## phb-2, Mitochondrial prohibitin complex protein 2 in Caenorhabditis elegans

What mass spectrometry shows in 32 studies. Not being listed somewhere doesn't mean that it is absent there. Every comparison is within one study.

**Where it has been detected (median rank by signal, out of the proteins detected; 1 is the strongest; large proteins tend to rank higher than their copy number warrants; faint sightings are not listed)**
gravid adult [#130 of 3400 (1 study)]
young adult [#250 of 4900 (3 studies, 230 to 490)]
gonad [#200 of 2500 (1 study)]
whole body [#300 of 5100 (9 studies, middle half 240 to 570)]
L4 larva [#270 of 3800 (2 studies, 170 to 360)]
whole animal [#350 of 4700 (4 studies, 150 to 960)]
germline [#140 of 720 (1 study)]
larva [#310 of 3300 (1 study)]
adult worm [#250 of 2100 (1 study)]
whole organism [#380 of 4100 (6 studies, 160 to 520)]
intestine [#400 of 2100 (1 study)]
dauer larva [#590 of 3100 (1 study)]
whole worm [#840 of 1400 (1 study)]

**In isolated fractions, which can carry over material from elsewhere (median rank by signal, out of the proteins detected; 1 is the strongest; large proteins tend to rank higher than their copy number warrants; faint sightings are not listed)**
L4 larva, mitochondria [#170 of 5900 (1 study)]
whole animal, polysomes [#130 of 2900 (1 study)]
whole animal, insoluble fraction [#180 of 3900 (1 study)]
whole-animal lysate, insoluble fraction [#430 of 2700 (1 study)]

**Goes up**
whole daf-2(e1370) mutant Caenorhabditis elegans larvae | L3 larvae (exiting dauer) vs dauer larvae | 2.9× (n=3)

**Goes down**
single whole adult Caenorhabditis elegans worms | adult day 10 vs adult day 1 | 1.9× (n=10)
single whole adult Caenorhabditis elegans worms | adult day 5 vs adult day 1 | 2.1× (n=11)
insoluble protein aggregates from Caenorhabditis elegans | day 6 vs day 0, wild type | 1.7× (n=3)
soluble fraction of lysate from non-synchronized hsp-17 deletion Caenorhabditis elegans heated at 37 °C | added Sip1 vs no added chaperone | 2× (n=4)
whole adult C. elegans worms | day 5 vs day 1 of adulthood, wild type | 1.9× (n=4)
whole adult C. elegans worms | day 15 vs day 1 of adulthood, wild type | 1.6× (n=4)

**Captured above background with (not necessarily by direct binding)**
immunoprecipitates from wild-type Caenorhabditis elegans at day 5 of adulthood | anti-Lys48-linked polyubiquitin IP vs anti-FLAG control IP | 3.6× (n=3)
anti-GFP pull-downs from adult Caenorhabditis elegans | ATG-18::GFP pull-down in wild-type vs N2 without GFP | 5× (n=3)

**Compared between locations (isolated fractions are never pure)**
Caenorhabditis elegans | gonad vs intestine, single-worm tissue | 2× higher (n=6)